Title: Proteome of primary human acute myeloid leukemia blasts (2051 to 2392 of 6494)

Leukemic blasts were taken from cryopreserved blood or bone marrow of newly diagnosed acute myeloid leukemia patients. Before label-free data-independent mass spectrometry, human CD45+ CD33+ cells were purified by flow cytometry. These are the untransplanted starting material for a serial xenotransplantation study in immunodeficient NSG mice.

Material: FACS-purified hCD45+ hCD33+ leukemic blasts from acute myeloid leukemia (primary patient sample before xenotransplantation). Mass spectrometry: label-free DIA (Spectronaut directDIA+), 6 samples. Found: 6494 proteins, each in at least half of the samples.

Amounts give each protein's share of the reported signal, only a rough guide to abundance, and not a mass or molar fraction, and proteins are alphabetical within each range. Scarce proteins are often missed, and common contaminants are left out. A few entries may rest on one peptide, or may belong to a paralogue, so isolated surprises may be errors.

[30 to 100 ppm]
ABCB7 Iron-sulfur clusters transporter ABCB7, mitochondrial [O75027]
ABHD11 sn-1-specific diacylglycerol lipase ABHD11 [Q8NFV4]
Abi1 Abl interactor 1 [Q8CBW3]
ACAD8 Isobutyryl-CoA dehydrogenase, mitochondrial [Q9UKU7]
ACBD3 Golgi resident protein GCP60 [Q9H3P7]
ACTL6A Actin-like protein 6A [O96019]
ADAM10 Disintegrin and metalloproteinase domain-containing protein 10 [O14672]
AGFG1 Arf-GAP domain and FG repeat-containing protein 1 [P52594]
Ago1 Protein argonaute-1 [Q8CJG1]
AGPAT2 1-acyl-sn-glycerol-3-phosphate acyltransferase beta [O15120]
ALDH18A1 Delta-1-pyrroline-5-carboxylate synthase [P54886]
ALDH1A1 Aldehyde dehydrogenase 1A1 [P00352]
ALDH7A1 Alpha-aminoadipic semialdehyde dehydrogenase [P49419]
ALG11 GDP-Man:Man(3)GlcNAc(2)-PP-Dol alpha-1,2-mannosyltransferase [Q2TAA5]
ALG5 Dolichyl-phosphate beta-glucosyltransferase [Q9Y673]
ALOX5 Polyunsaturated fatty acid 5-lipoxygenase [P09917]
AMDHD2 N-acetylglucosamine-6-phosphate deacetylase [Q9Y303]
ANAPC4 Anaphase-promoting complex subunit 4 [Q9UJX5]
AP1G2 AP-1 complex subunit gamma-like 2 [O75843]
APOO MICOS complex subunit MIC26 [Q9BUR5]
AQR RNA helicase aquarius [O60306]
ARFGAP1 ADP-ribosylation factor GTPase-activating protein 1 [Q8N6T3]
ARHGAP17 Rho GTPase-activating protein 17 [Q68EM7]
ARHGEF18 Rho guanine nucleotide exchange factor 18 [Q6ZSZ5]
ARPC2 Actin-related protein 2/3 complex subunit 2 [O15144]
Asf1a Histone chaperone ASF1A [Q9CQE6]
ATL3 Atlastin-3 [Q6DD88]
ATP2B4 Plasma membrane calcium-transporting ATPase 4 [P23634]
ATP6V1H V-type proton ATPase subunit H [Q9UI12]
ATP8B4 Probable phospholipid-transporting ATPase IM [Q8TF62]
BAG5 BAG family molecular chaperone regulator 5 [Q9UL15]
BCCIP BRCA2 and CDKN1A-interacting protein [Q9P287]
BOD1L1 Biorientation of chromosomes in cell division protein 1-like 1 [Q8NFC6]
BRAT1 Integrator complex assembly factor BRAT1 [Q6PJG6]
BRMS1 Breast cancer metastasis-suppressor 1 [Q9HCU9]
Brpf1 Peregrin [B2RRD7]
C11orf98 Uncharacterized protein C11orf98 [E9PRG8]
C19orf53 Leydig cell tumor 10 kDa protein homolog [Q9UNZ5]
CA5B Carbonic anhydrase 5B, mitochondrial [Q9Y2D0]
CAMK2D Calcium/calmodulin-dependent protein kinase type II subunit delta [Q13557]
CASP6 Caspase-6 [P55212]
CCDC134 Coiled-coil domain-containing protein 134 [Q9H6E4]
CD163 Scavenger receptor cysteine-rich type 1 protein M130 [Q86VB7]
CDC5L Cell division cycle 5-like protein [Q99459]
CDK5 Cyclin-dependent kinase 5 [Q00535]
CHID1 Chitinase domain-containing protein 1 [Q9BWS9]
CHMP6 Charged multivesicular body protein 6 [Q96FZ7]
CIAO1 Probable cytosolic iron-sulfur protein assembly protein CIAO1 [O76071]
CIRBP Cold-inducible RNA-binding protein [Q14011]
CISD2 CDGSH iron-sulfur domain-containing protein 2 [Q8N5K1]
CLIP2 CAP-Gly domain-containing linker protein 2 [Q9UDT6]
CLN5 Bis(monoacylglycero)phosphate synthase CLN5 [O75503]
CMAS N-acylneuraminate cytidylyltransferase [Q8NFW8]
CMSS1 Protein CMSS1 [Q9BQ75]
CNOT9 CCR4-NOT transcription complex subunit 9 [Q92600]
COG5 Conserved oligomeric Golgi complex subunit 5 [Q9UP83]
COL3A1 Collagen alpha-1(III) chain [P02461]
COX20 Cytochrome c oxidase assembly protein COX20, mitochondrial [Q5RI15]
COX6C Cytochrome c oxidase subunit 6C [P09669]
CPSF2 Cleavage and polyadenylation specificity factor subunit 2 [Q9P2I0]
CPSF6 Cleavage and polyadenylation specificity factor subunit 6 [Q16630]
CRK Adapter molecule crk [P46108]
CRNKL1 Crooked neck-like protein 1 [Q9BZJ0]
CUL5 Cullin-5 [Q93034]
CYB5R4 Cytochrome b5 reductase 4 [Q7L1T6]
CYBA Cytochrome b-245 light chain [P13498]
CYCS Cytochrome c [P99999]
DAGLB Diacylglycerol lipase-beta [Q8NCG7]
DCUN1D1 DCN1-like protein 1 [Q96GG9]
DDB2 DNA damage-binding protein 2 [Q92466]
DNAJC17 DnaJ homolog subfamily C member 17 [Q9NVM6]
DNAJC3 DnaJ homolog subfamily C member 3 [Q13217]
DNAJC7 DnaJ homolog subfamily C member 7 [Q99615]
DNPH1 5-hydroxymethyl-dUMP N-hydrolase [O43598]
DNTTIP2 Deoxynucleotidyltransferase terminal-interacting protein 2 [Q5QJE6]
DUS3L tRNA-dihydrouridine(47) synthase [NAD(P)(+)]-like [Q96G46]
EDC4 Enhancer of mRNA-decapping protein 4 [Q6P2E9]
EIF2S1 Eukaryotic translation initiation factor 2 subunit 1 [P05198]
EIF4E2 Eukaryotic translation initiation factor 4E type 2 [O60573]
ELF1 ETS-related transcription factor Elf-1 [P32519]
EMC7 Endoplasmic reticulum membrane protein complex subunit 7 [Q9NPA0]
ENO2 Gamma-enolase [P09104]
ERI1 3'-5' exoribonuclease 1 [Q8IV48]
EXOC2 Exocyst complex component 2 [Q96KP1]
FAF1 FAS-associated factor 1 [Q9UNN5]
FAHD2A Oxaloacetate tautomerase FAHD2A, mitochondrial [Q96GK7]
FAM91A1 Protein FAM91A1 [Q658Y4]
FASTKD5 FAST kinase domain-containing protein 5, mitochondrial [Q7L8L6]
FBXL18 F-box/LRR-repeat protein 18 [Q96ME1]
FNDC3B Fibronectin type III domain-containing protein 3B [Q53EP0]
FOCAD Focadhesin [Q5VW36]
FOXRED1 FAD-dependent oxidoreductase domain-containing protein 1 [Q96CU9]
FRG1 Protein FRG1 [Q14331]
FRYL Protein furry homolog-like [O94915]
FUCA2 Plasma alpha-L-fucosidase [Q9BTY2]
FXR1 RNA-binding protein FXR1 [P51114]
FYB1 FYN-binding protein 1 [O15117]
GALNS N-acetylgalactosamine-6-sulfatase [P34059]
GATAD2A Transcriptional repressor p66-alpha [Q86YP4]
GCLM Glutamate--cysteine ligase regulatory subunit [P48507]
GEMIN5 Gem-associated protein 5 [Q8TEQ6]
GIMAP8 GTPase IMAP family member 8 [Q8ND71]
GIT1 ARF GTPase-activating protein GIT1 [Q9Y2X7]
GLIPR2 Golgi-associated plant pathogenesis-related protein 1 [Q9H4G4]
GMPPA Mannose-1-phosphate guanylyltransferase regulatory subunit alpha [Q96IJ6]
GMPPB Mannose-1-phosphate guanylyltransferase catalytic subunit beta [Q9Y5P6]
Golph3 Golgi phosphoprotein 3 [Q9CRA5]
GPALPP1 GPALPP motifs-containing protein 1 [Q8IXQ4]
GPS1 COP9 signalosome complex subunit 1 [Q13098]
GRK6 G protein-coupled receptor kinase 6 [P43250]
GSTM2 Glutathione S-transferase Mu 2 [P28161]
GTF2B Transcription initiation factor IIB [Q00403]
GTPBP4 GTP-binding protein 4 [Q9BZE4]
GUCY1B1 Guanylate cyclase soluble subunit beta-1 [Q02153]
H1-0 Histone H1.0 [P07305]
Hdac2 Histone deacetylase 2 [P70288]
HK2 Hexokinase-2 [P52789]
HOXA10 Homeobox protein Hox-A10 [P31260]
HS1BP3 HCLS1-binding protein 3 [Q53T59]
HSP90AA1 Heat shock protein HSP 90-alpha [P07900]
HTRA2 Serine protease HTRA2, mitochondrial [O43464]
IKBKB Inhibitor of nuclear factor kappa-B kinase subunit beta [O14920]
IL1RAP Interleukin-1 receptor accessory protein [Q9NPH3]
ILKAP Integrin-linked kinase-associated serine/threonine phosphatase 2C [Q9H0C8]
ILVBL 2-hydroxyacyl-CoA lyase 2 [A1L0T0]
INPP5D Phosphatidylinositol 3,4,5-trisphosphate 5-phosphatase 1 [Q92835]
INTS1 Integrator complex subunit 1 [Q8N201]
INTS10 Integrator complex subunit 10 [Q9NVR2]
IPO5 Importin-5 [O00410]
KDM2A Lysine-specific demethylase 2A [Q9Y2K7]
KDSR 3-ketodihydrosphingosine reductase [Q06136]
KIAA1143 Uncharacterized protein KIAA1143 [Q96AT1]
KIF13B Kinesin-like protein KIF13B [Q9NQT8]
KPNA1 Importin subunit alpha-5 [P52294]
KYNU Kynureninase [Q16719]
LAMTOR1 Ragulator complex protein LAMTOR1 [Q6IAA8]
LETMD1 LETM1 domain-containing protein 1 [Q6P1Q0]
LIG1 DNA ligase 1 [P18858]
LMF2 Lipase maturation factor 2 [Q9BU23]
LRRC8A Volume-regulated anion channel subunit LRRC8A [Q8IWT6]
LSS Lanosterol synthase [P48449]
LYPLAL1 Lysophospholipase-like protein 1 [Q5VWZ2]
MAD1L1 Mitotic spindle assembly checkpoint protein MAD1 [Q9Y6D9]
MAIP1 m-AAA protease-interacting protein 1, mitochondrial [Q8WWC4]
MANF Mesencephalic astrocyte-derived neurotrophic factor [P55145]
MAP1LC3B2/MAP1LC3B Microtubule-associated protein 1 light chain 3 beta 2 [A6NCE7]
MAP2K2 Dual specificity mitogen-activated protein kinase kinase 2 [P36507]
MAP7D1 MAP7 domain-containing protein 1 [Q3KQU3]
MAP7D3 MAP7 domain-containing protein 3 [Q8IWC1]
Marchf5 E3 ubiquitin-protein ligase MARCHF5 [Q3KNM2]
Mau2 MAU2 chromatid cohesion factor homolog [Q9D2X5]
MBD1 Methyl-CpG-binding domain protein 1 [Q9UIS9]
MCMBP Mini-chromosome maintenance complex-binding protein [Q9BTE3]
MCTS1 Malignant T-cell-amplified sequence 1 [Q9ULC4]
MFN2 Mitofusin-2 [O95140]
MFSD10 Major facilitator superfamily domain-containing protein 10 [Q14728]
Mgu Uroporphyrinogen-III synthase [P10746]
MLYCD Malonyl-CoA decarboxylase, mitochondrial [O95822]
MRPL16 Large ribosomal subunit protein uL16m [Q9NX20]
MRPL17 Large ribosomal subunit protein bL17m [Q9NRX2]
MRPL18 Large ribosomal subunit protein uL18m [Q9H0U6]
MRPL2 Large ribosomal subunit protein uL2m [Q5T653]
MRPL40 Large ribosomal subunit protein mL40 [Q9NQ50]
MRPS15 Small ribosomal subunit protein uS15m [P82914]
MRPS30 Large ribosomal subunit protein mL65 [Q9NP92]
MRTO4 mRNA turnover protein 4 homolog [Q9UKD2]
MT-ND1 NADH-ubiquinone oxidoreductase chain 1 [P03886]
MTCH2 Mitochondrial carrier homolog 2 [Q9Y6C9]
MTRES1 Mitochondrial transcription rescue factor 1 [Q9P0P8]
MX2 Interferon-induced GTP-binding protein Mx2 [P20592]
MYADM Myeloid-associated differentiation marker [Q96S97]
MYD88 Myeloid differentiation primary response protein MyD88 [Q99836]
MYG1 MYG1 exonuclease [Q9HB07]
MYO9B Unconventional myosin-IXb [Q13459]
MYOF Myoferlin [Q9NZM1]
NAAA N-acylethanolamine-hydrolyzing acid amidase [Q02083]
NAGA Alpha-N-acetylgalactosaminidase [P17050]
NAIP Baculoviral IAP repeat-containing protein 1 [Q13075]
NAP1L1 Nucleosome assembly protein 1-like 1 [P55209]
NBEAL2 Neurobeachin-like protein 2 [Q6ZNJ1]
NCAM1 Neural cell adhesion molecule 1 [P13591]
NCAPG2 Condensin-2 complex subunit G2 [Q86XI2]
NCEH1 Neutral cholesterol ester hydrolase 1 [Q6PIU2]
NDUFAF2 NADH dehydrogenase [ubiquinone] 1 alpha subcomplex assembly factor 2 [Q8N183]
NDUFB6 NADH dehydrogenase [ubiquinone] 1 beta subcomplex subunit 6 [O95139]
NDUFS6 NADH dehydrogenase [ubiquinone] iron-sulfur protein 6, mitochondrial [O75380]
NEK9 Serine/threonine-protein kinase Nek9 [Q8TD19]
NFATC2IP NFATC2-interacting protein [Q8NCF5]
NFYA Nuclear transcription factor Y subunit alpha [P23511]
NFYB Nuclear transcription factor Y subunit beta [P25208]
NIN Ninein [Q8N4C6]
NMNAT3 Nicotinamide/nicotinic acid mononucleotide adenylyltransferase 3 [Q96T66]
NMT1 Glycylpeptide N-tetradecanoyltransferase 1 [P30419]
NOC4L Nucleolar complex protein 4 homolog [Q9BVI4]
NOL6 Nucleolar protein 6 [Q9H6R4]
NPM3 Nucleoplasmin-3 [O75607]
NRAS GTPase NRas [P01111]
NTHL1 Endonuclease III-like protein 1 [P78549]
NUBP2 Cytosolic Fe-S cluster assembly factor NUBP2 [Q9Y5Y2]
NUDT19 Acyl-coenzyme A diphosphatase NUDT19 [A8MXV4]
NUP188 Nucleoporin NUP188 [Q5SRE5]
OARD1 ADP-ribose glycohydrolase OARD1 [Q9Y530]
OPA3 Optic atrophy 3 protein [Q9H6K4]
OSTF1 Osteoclast-stimulating factor 1 [Q92882]
PALS2 Protein PALS2 [Q9NZW5]
PAPOLA Poly(A) polymerase alpha [P51003]
PARP14 Protein mono-ADP-ribosyltransferase PARP14 [Q460N5]
PCCA Propionyl-CoA carboxylase alpha chain, mitochondrial [P05165]
PCNP PEST proteolytic signal-containing nuclear protein [Q8WW12]
PCYT1A Choline-phosphate cytidylyltransferase A [P49585]
PDCL Phosducin-like protein [Q13371]
PDK1 [Pyruvate dehydrogenase (acetyl-transferring)] kinase isozyme 1, mitochondrial [Q15118]
PGM2L1 Glucose 1,6-bisphosphate synthase [Q6PCE3]
PHKG2 Phosphorylase b kinase gamma catalytic chain, liver/testis isoform [P15735]
PIGS GPI-anchor transamidase component PIGS [Q96S52]
PIK3C3 Phosphatidylinositol 3-kinase catalytic subunit type 3 [Q8NEB9]
PITPNB Phosphatidylinositol transfer protein beta isoform [P48739]
PKN1 Serine/threonine-protein kinase N1 [Q16512]
PLAA Phospholipase A-2-activating protein [Q9Y263]
PLOD1 Procollagen-lysine,2-oxoglutarate 5-dioxygenase 1 [Q02809]
PLP2 Proteolipid protein 2 [Q04941]
PLRG1 Pleiotropic regulator 1 [O43660]
PLXNB2 Plexin-B2 [O15031]
PNKD Probable thioesterase PNKD [Q8N490]
POFUT1 GDP-fucose protein O-fucosyltransferase 1 [Q9H488]
POGZ Pogo transposable element with ZNF domain [Q7Z3K3]
POLR1B DNA-directed RNA polymerase I subunit RPA2 [Q9H9Y6]
POLR2H DNA-directed RNA polymerases I, II, and III subunit RPABC3 [P52434]
POP4 Ribonuclease P protein subunit p29 [O95707]
PPP2R2A Serine/threonine-protein phosphatase 2A 55 kDa regulatory subunit B alpha isoform [P63151]
PPP2R5E Serine/threonine-protein phosphatase 2A 56 kDa regulatory subunit epsilon isoform [Q16537]
PPP6R1 Serine/threonine-protein phosphatase 6 regulatory subunit 1 [Q9UPN7]
PRG2 Bone marrow proteoglycan [P13727]
PRKAR2B cAMP-dependent protein kinase type II-beta regulatory subunit [P31323]
PRKCB Protein kinase C beta type [P05771]
PRMT5 Protein arginine N-methyltransferase 5 [O14744]
PRPS1 Ribose-phosphate pyrophosphokinase 1 [P60891]
PRRC2A Protein PRRC2A [P48634]
PSAP Prosaposin [P07602]
PSD4 PH and SEC7 domain-containing protein 4 [Q8NDX1]
PTCD3 Small ribosomal subunit protein mS39 [Q96EY7]
Pten Phosphatidylinositol 3,4,5-trisphosphate 3-phosphatase and dual-specificity protein phosphatase PTEN [O08586]
PTGS1 Prostaglandin G/H synthase 1 [P23219]
PUM1 Pumilio homolog 1 [Q14671]
PUM3 Pumilio homolog 3 [Q15397]
PUS7L Pseudouridylate synthase PUS7L [Q9H0K6]
RAB13 Ras-related protein Rab-13 [P51153]
Rab24 Ras-related protein Rab-24 [P35290]
RAB27B Ras-related protein Rab-27B [O00194]
RAB3GAP1 Rab3 GTPase-activating protein catalytic subunit [Q15042]
RAD23A UV excision repair protein RAD23 homolog A [P54725]
RBBP6 E3 ubiquitin-protein ligase RBBP6 [Q7Z6E9]
RBM34 RNA-binding protein 34 [P42696]
RBX1 E3 ubiquitin-protein ligase RBX1 [P62877]
RELA Transcription factor p65 [Q04206]
RFC3 Replication factor C subunit 3 [P40938]
RHOT2 Mitochondrial Rho GTPase 2 [Q8IXI1]
RMDN1 Regulator of microtubule dynamics protein 1 [Q96DB5]
RNASE3 Eosinophil cationic protein [P12724]
RNASEH2C Ribonuclease H2 subunit C [Q8TDP1]
ROCK1 Rho-associated protein kinase 1 [Q13464]
RPAP3 RNA polymerase II-associated protein 3 [Q9H6T3]
RPE Ribulose-phosphate 3-epimerase [Q96AT9]
RPP30 Ribonuclease P protein subunit p30 [P78346]
RPS6KA1 Ribosomal protein S6 kinase alpha-1 [Q15418]
RRP8 Ribosomal RNA-processing protein 8 [O43159]
SAMD9 Sterile alpha motif domain-containing protein 9 [Q5K651]
SCML2 Sex comb on midleg-like protein 2 [Q9UQR0]
SCO1 Protein SCO1 homolog, mitochondrial [O75880]
SCYL1 N-terminal kinase-like protein [Q96KG9]
SEC16A Protein transport protein Sec16A [O15027]
SEC23B Protein transport protein Sec23B [Q15437]
SELENOT Thioredoxin reductase-like selenoprotein T [P62341]
SERPINH1 Serpin H1 [P50454]
SFXN5 Sideroflexin-5 [Q8TD22]
SHMT1 Serine hydroxymethyltransferase, cytosolic [P34896]
SLC17A5 Sialin [Q9NRA2]
SLC25A12 Electrogenic aspartate/glutamate antiporter SLC25A12, mitochondrial [O75746]
SLC25A19 Mitochondrial thiamine pyrophosphate carrier [Q9HC21]
SLC3A2 Amino acid transporter heavy chain SLC3A2 [P08195]
SLC4A1AP Kanadaptin [Q9BWU0]
SLC67A1 Solute carrier family 67 member A1 [Q96BI1]
SLK STE20-like serine/threonine-protein kinase [Q9H2G2]
SMARCAL1 SWI/SNF-related matrix-associated actin-dependent regulator of chromatin subfamily A-like protein 1 [Q9NZC9]
SMIM24 Small integral membrane protein 24 [O75264]
SMS Spermine synthase [P52788]
SNF8 Vacuolar-sorting protein SNF8 [Q96H20]
SNX15 Sorting nexin-15 [Q9NRS6]
SNX17 Sorting nexin-17 [Q15036]
SNX2 Sorting nexin-2 [O60749]
SP100 Nuclear autoantigen Sp-100 [P23497]
SPOUT1 28S rRNA (uridine-N(3))-methyltransferase [Q5T280]
SRI Sorcin [P30626]
SRP19 Signal recognition particle 19 kDa protein [P09132]
STAM2 Signal transducing adapter molecule 2 [O75886]
STRAP Serine-threonine kinase receptor-associated protein [Q9Y3F4]
SUPT5H Transcription elongation factor SPT5 [O00267]
SUZ12 Polycomb protein SUZ12 [Q15022]
TBK1 Serine/threonine-protein kinase TBK1 [Q9UHD2]
THEMIS2 Protein THEMIS2 [Q5TEJ8]
TIGAR Fructose-2,6-bisphosphatase TIGAR [Q9NQ88]
TIMM17B Mitochondrial import inner membrane translocase subunit Tim17-B [O60830]
TLR8 Toll-like receptor 8 [Q9NR97]
Tmco1 Calcium load-activated calcium channel [Q921L3]
TMED8 Protein TMED8 [Q6PL24]
TMEM126A Transmembrane protein 126A [Q9H061]
TMEM65 Transmembrane protein 65 [Q6PI78]
TMT1B Thiol S-methyltransferase TMT1B [Q6UX53]
TNFAIP2 Tumor necrosis factor alpha-induced protein 2 [Q03169]
TNPO3 Transportin-3 [Q9Y5L0]
TNS3 Tensin-3 [Q68CZ2]
TOMM70 Mitochondrial import receptor subunit TOM70 [O94826]
TOR1B Torsin-1B [O14657]
TRA2A Transformer-2 protein homolog alpha [Q13595]
TRIM4 E3 ubiquitin-protein ligase TRIM4 [Q9C037]
TSSC4 U5 small nuclear ribonucleoprotein TSSC4 [Q9Y5U2]
TXNRD2 Thioredoxin reductase 2, mitochondrial [Q9NNW7]
TYMP Thymidine phosphorylase [P19971]
UBE2G1 Ubiquitin-conjugating enzyme E2 G1 [P62253]
Ube2z Ubiquitin-conjugating enzyme E2 Z [Q3UE37]
UBE4A Ubiquitin conjugation factor E4 A [Q14139]
UBXN7 UBX domain-containing protein 7 [O94888]
UGDH UDP-glucose 6-dehydrogenase [O60701]
UPF3B Regulator of nonsense transcripts 3B [Q9BZI7]
UQCRB Cytochrome b-c1 complex subunit 7 [P14927]
URB1 Nucleolar pre-ribosomal-associated protein 1 [O60287]
URI1 Unconventional prefoldin RPB5 interactor 1 [O94763]
USP24 Ubiquitin carboxyl-terminal hydrolase 24 [Q9UPU5]
VAPB Vesicle-associated membrane protein-associated protein B/C [O95292]
VNN1 Pantetheinase [O95497]
VPS26C Vacuolar protein sorting-associated protein 26C [O14972]
VPS52 Vacuolar protein sorting-associated protein 52 homolog [Q8N1B4]
WASHC2C WASH complex subunit 2C [Q9Y4E1]
YIF1A Protein YIF1A [O95070]
YLPM1 YLP motif-containing protein 1 [P49750]
YME1L1 ATP-dependent zinc metalloprotease YME1L1 [Q96TA2]
YWHAQ 14-3-3 protein theta [P27348]
ZFC3H1 Zinc finger C3H1 domain-containing protein [O60293]
ZFR Zinc finger RNA-binding protein [Q96KR1]
ZMYND8 MYND-type zinc finger-containing chromatin reader ZMYND8 [Q9ULU4]
ZPR1 Zinc finger protein ZPR1 [O75312]
ZZEF1 Zinc finger ZZ-type and EF-hand domain-containing protein 1 [O43149]